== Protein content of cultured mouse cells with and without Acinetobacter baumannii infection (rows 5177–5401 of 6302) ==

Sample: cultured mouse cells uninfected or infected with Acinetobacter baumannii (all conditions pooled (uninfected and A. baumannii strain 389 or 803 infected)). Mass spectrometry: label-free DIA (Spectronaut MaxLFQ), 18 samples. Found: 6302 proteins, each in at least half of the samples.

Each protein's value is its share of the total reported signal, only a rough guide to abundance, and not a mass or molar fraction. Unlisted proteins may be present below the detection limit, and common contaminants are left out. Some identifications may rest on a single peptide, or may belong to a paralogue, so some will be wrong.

Gene	Accession	Share (ppm)	Detected in
Micu1	Q8VCX5	7.3	18/18
Itpr2	Q9Z329	7.3	18/18
Men1	O88559	7.3	18/18
Hemk2	Q6SKR2	7.3	18/18
Ripk2	P58801	7.3	18/18
Alkbh7	Q9D6Z0	7.3	18/18
Txndc11	Q8K2W3	7.3	18/18
Rnasel	Q05921	7.3	18/18
Custos	Q3UY34	7.3	18/18
Taf6	Q62311	7.3	18/18
Chchd4	Q8VEA4	7.3	18/18
Gm2a	Q60648	7.3	18/18
Atp8a1	P70704	7.3	18/18
Riok3	Q9DBU3	7.3	18/18
Tec	P24604	7.3	18/18
Tnfrsf1b	P25119	7.3	18/18
Phf23	Q8BSN5	7.2	18/18
Arhgap6	O54834	7.2	18/18
Sdad1	Q80UZ2	7.2	18/18
Mrpl42	Q9CPV3	7.2	18/18
Terf2	O35144	7.2	18/18
Itm2b	O89051	7.2	18/18
Bptf	A2A654	7.2	18/18
Cdk5rap1	Q8BTW8	7.2	18/18
Znf148	Q61624	7.2	18/18
Phrf1	A6H619	7.2	18/18
Samd4b	G5E8A7	7.2	18/18
Zc2hc1a	Q8BJH1	7.2	18/18
Rimoc1	Q8BR90	7.2	18/18
Slc4a2	P13808	7.2	18/18
Sat2	Q6P8J2	7.2	18/18
Atg101	Q9D8Z6	7.2	18/18
Cuedc2	Q9CXX9	7.1	18/18
Gpalpp1	Q69ZC8	7.1	18/18
Dsp	E9Q557	7.1	18/18
Ccny	Q8BGU5	7.1	18/18
Frmd4b	Q920B0	7.1	18/18
Snx14	Q8BHY8	7.1	18/18
Rsrc2	A2RTL5	7.1	18/18
Dop1a	Q8BL99	7.1	18/18
Znf280c	Q6P3Y5	7.1	18/18
Calhm2	Q8VEC4	7.1	18/18
Mitd1	Q8VDV8	7.1	18/18
Nfkbib	Q60778	7.1	18/18
Cmc2	Q8K199	7.1	18/18
Nacc1	Q7TSZ8	7.1	18/18
Mnd1	Q8K396	7.1	18/18
Dyrk1a	Q61214	7.1	18/18
Hdac10	Q6P3E7	7.1	18/18
Rnaseh1	O70338	7.1	18/18
Kif1b	Q60575	7.1	18/18
Smc5	Q8CG46	7.1	18/18
Znf511	Q6P0X2	7.1	18/18
Fnbp1l	Q8K012	7.1	18/18
Med16	Q6PGF3	7	18/18
Opa3	Q505D7	7	18/18
Nsrp1	Q5NCR9	7	18/18
Pms1	Q8K119	7	18/18
Ogfod1	Q3U0K8	7	18/18
Selenoo	Q9DBC0	7	18/18
Fam20b	Q8VCS3	7	18/18
Suds3	Q8BR65	7	18/18
Pex3	Q9QXY9	7	18/18
Scamp1	Q3TSA8	7	18/18
St3gal6	Q8VIB3	7	17/18
Cbr2	P08074	7	18/18
Fancg	Q9EQR6	7	18/18
Jade2	Q6ZQF7	7	18/18
Ca5b	Q9QZA0	7	18/18
Osbpl1a	Q91XL9	7	18/18
Gde1	Q9JL56	7	18/18
Fpgs	P48760	6.9	18/18
Gsdme	Q9Z2D3	6.9	18/18
Mrps11	Q9DCA2	6.9	18/18
Snx10	Q9CWT3	6.9	18/18
Usp18	Q9WTV6	6.9	18/18
Cfap418	Q3UJP5	6.9	18/18
Relb	Q04863	6.9	18/18
Bcap31	Q61335	6.9	18/18
Pold4	Q9CWP8	6.9	18/18
Stard7	Q8R1R3	6.9	18/18
Syvn1	Q9DBY1	6.9	18/18
Nme7	Q9QXL8	6.9	18/18
Cd300lf	Q6SJQ7	6.9	15/18
Ap5z1	Q3U829	6.9	18/18
Ormdl3	Q9CPZ6	6.9	18/18
Rad1	Q9QWZ1	6.9	18/18
Fsaf1	Q8CIL4	6.9	18/18
Nab1	Q61122	6.9	18/18
Luzp1	Q8R4U7	6.9	18/18
Nsmce1	Q9D720	6.9	18/18
Kif18b	Q6PFD6	6.9	18/18
Ogfod3	Q9D136	6.9	18/18
Zgpat	Q8VDM1	6.9	18/18
Rab23	P35288	6.9	18/18
Sp1	O89090	6.9	18/18
Leng8	D3YWS8	6.8	18/18
Rab4a	P56371	6.8	18/18
Strada	Q3UUJ4	6.8	18/18
Fyttd1	Q91Z49	6.8	18/18
Mms22l	B1AUR6	6.8	18/18
Tpk1	Q9R0M5	6.8	18/18
Psmc3ip	O35047	6.8	18/18
Smg5	Q6ZPY2	6.8	18/18
Lrrc14	Q8VC16	6.8	18/18
Fkbp11	Q9D1M7	6.8	18/18
Naf1	Q3UMQ8	6.8	18/18
Nrp1	P97333	6.8	18/18
Slc25a15	Q9WVD5	6.8	18/18
Dock5	B2RY04	6.8	18/18
Dtnbp1	Q91WZ8	6.8	18/18
Ino80c	Q8BHA0	6.8	18/18
Tti1	Q91V83	6.8	18/18
Slc36a1	Q8K4D3	6.8	18/18
Tmem38b	Q9DAV9	6.8	18/18
Mmtag2	Q99LX5	6.8	18/18
Map3k5	O35099	6.8	18/18
Wac	Q924H7	6.8	18/18
Med23	Q80YQ2	6.8	18/18
Ric1	Q69ZJ7	6.8	18/18
Epha2	Q03145	6.8	18/18
Spin1	Q61142	6.8	18/18
Gna11	P21278	6.8	18/18
Zfx	P17012	6.7	18/18
Smpdl3a	P70158	6.7	18/18
Ggps1	Q9WTN0	6.7	18/18
L2hgdh	Q91YP0	6.7	18/18
Gatb	Q99JT1	6.7	18/18
Armh3	Q6PD19	6.7	18/18
Bag4	Q8CI61	6.7	18/18
Setdb1	O88974	6.7	18/18
Micall1	Q8BGT6	6.7	18/18
Nf1	Q04690	6.7	18/18
Scfd2	Q8BTY8	6.7	18/18
Mettl14	Q3UIK4	6.7	18/18
Man1c1	Q6NXK9	6.7	18/18
Cyth2	P63034	6.7	18/18
Acap1	Q8K2H4	6.7	18/18
Eapp	Q5BU09	6.7	18/18
Nr2c2ap	Q3TV70	6.7	18/18
Nsd2	Q8BVE8	6.7	18/18
Med24	Q99K74	6.6	18/18
Xpc	P51612	6.6	18/18
Tnfrsf9	P20334	6.6	15/18
Cdyl	Q9WTK2	6.6	18/18
Tmem59	Q9QY73	6.6	18/18
Clec2d	Q91V08	6.6	18/18
Smg7	Q5RJH6	6.6	18/18
Nudt7	Q99P30	6.6	18/18
Golm1	Q91XA2	6.6	18/18
Jak3	Q62137	6.6	18/18
Ctnnb1	Q02248	6.6	18/18
Fut11	Q8BHC9	6.6	18/18
Ankrd50	F7BE84	6.6	18/18
Zdhhc3	Q8R173	6.6	18/18
Phf19	Q9CXG9	6.6	18/18
Morc2a	Q69ZX6	6.6	15/18
Ncaph2	Q8BSP2	6.6	18/18
Nostrin	Q6WKZ7	6.6	18/18
Enpp4	Q8BTJ4	6.6	18/18
Aplf	Q9D842	6.5	18/18
Taf5l	Q91WQ5	6.5	18/18
Gmeb1	Q9JL60	6.5	18/18
Kxd1	E9Q4P0	6.5	18/18
Hjurp	Q6PG16	6.5	18/18
Eef1akmt2	Q9D853	6.5	18/18
Phf8	Q80TJ7	6.5	18/18
Tsc1	Q9EP53	6.5	18/18
Acsf3	Q3URE1	6.5	17/18
Ocrl	Q6NVF0	6.5	18/18
Fyn	P39688	6.5	18/18
Senp1	P59110	6.5	18/18
Bola3	E9PX89	6.5	18/18
Tprg1l	Q9DBS2	6.5	18/18
Fbxo28	Q8BIG4	6.5	18/18
Zdhhc14	Q8BQQ1	6.5	18/18
Trim27	Q62158	6.5	18/18
Man1b1	A2AJ15	6.5	18/18
Coq5	Q9CXI0	6.5	18/18
Aplp2	Q60709	6.4	18/18
Avl9	Q80U56	6.4	18/18
Dapk3	O54784	6.4	18/18
Fanca	Q9JL70	6.4	18/18
Cbll1	Q9JIY2	6.4	18/18
Nfya	P23708	6.4	18/18
Mrpl52	Q9D0Y8	6.4	18/18
Zftraf1	P0DW87	6.4	18/18
Haus7	Q8BKT8	6.4	18/18
Alg13	Q9D8C3	6.4	18/18
Sp2	Q9D2H6	6.4	18/18
Gpatch8	A2A6A1	6.4	18/18
Nav2	V9GXT3	6.4	18/18
Pld1	Q9Z280	6.4	18/18
Prmt9	Q3U3W5	6.3	18/18
Cisd3	B1AR13	6.3	18/18
Kctd9	Q80UN1	6.3	18/18
Ccnk	O88874	6.3	18/18
Cwc25	Q9DBF7	6.3	18/18
Stau2	Q8CJ67	6.3	18/18
Arfgef3	Q3UGY8	6.3	18/18
Rusf1	A0A0R4J0B5	6.3	18/18
Arl6	O88848	6.3	18/18
Gpam	Q61586	6.3	18/18
Mycbp2	Q7TPH6	6.3	18/18
Malsu1	Q9CWV0	6.3	18/18
Nprl3	Q8VIJ8	6.3	18/18
Ehhadh	Q9DBM2	6.3	18/18
Rab20	P35295	6.2	18/18
Ccdc117	Q6PB51	6.2	18/18
Ccdc186	Q8C9S4	6.2	18/18
Cep192	E9Q4Y4	6.2	18/18
Sh3pxd2a	A0A494BBI9	6.2	18/18
Tanc2	A2A690	6.2	18/18
Wdr53	Q9DB94	6.2	17/18
Sac3d1	A6H687	6.2	18/18
Ddx59	Q9DBN9	6.2	18/18
Keap1	Q9Z2X8	6.2	18/18
Tnfaip3	Q60769	6.2	15/18
Ccnd3	P30282	6.2	18/18
Mon1a	Q6PDG8	6.2	18/18
Cep41	Q99NF3	6.2	18/18
Adam9	Q61072	6.2	18/18
Gemin2	Q9CQQ4	6.2	18/18
Sumf2	Q8BPG6	6.2	18/18
Ptprs	B0V2N1	6.2	18/18